PP_0347 Serine/threonine protein kinase in Pseudomonas putida

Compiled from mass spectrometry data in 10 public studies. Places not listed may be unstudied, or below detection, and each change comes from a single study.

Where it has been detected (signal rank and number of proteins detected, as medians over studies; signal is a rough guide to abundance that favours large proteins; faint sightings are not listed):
  cultured cells	rank 1200 of 2000 (9 studies, middle half 1100 to 1300)

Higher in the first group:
  isoprenol vs no isoprenol [Pseudomonas putida KT2440 strain HGL0640 cultured in M9 glucose medium]: 2.6× (n=3)

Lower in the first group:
  gacA deletion vs parent strain [engineered Pseudomonas putida KT2440 strain 2162 cells]: 2.5× (n=4)